# Neurospora crassa phosphoglycerate mutase (2,3-diphosphoglycerate-independent) (emp-6)

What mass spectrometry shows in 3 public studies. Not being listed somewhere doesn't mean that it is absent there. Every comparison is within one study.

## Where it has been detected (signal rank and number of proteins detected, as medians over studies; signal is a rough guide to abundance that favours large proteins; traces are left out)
- cultured cells: no. 30 of 3200 (2 studies, 25 to 34)
- mycelium: no. 67 of 3600 (1 study)
- conidia: no. 86 of 3600 (1 study)